Title: ppiA (Peptidyl-prolyl cis-trans isomerase) in Cupriavidus metallidurans

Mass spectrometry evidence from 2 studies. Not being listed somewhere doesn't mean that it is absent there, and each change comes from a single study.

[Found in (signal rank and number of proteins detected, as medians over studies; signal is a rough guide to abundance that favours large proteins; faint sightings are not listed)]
- cultured cells | no. 150 of 1900 (2 studies, 130 to 180)

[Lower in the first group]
- copper ions (3 days) vs untreated [Cupriavidus metallidurans CH34 cells in mineral water]: 2.3x (n=3)
- copper ions (4 days) vs untreated [Cupriavidus metallidurans CH34 cells in mineral water]: 2.4x (n=3)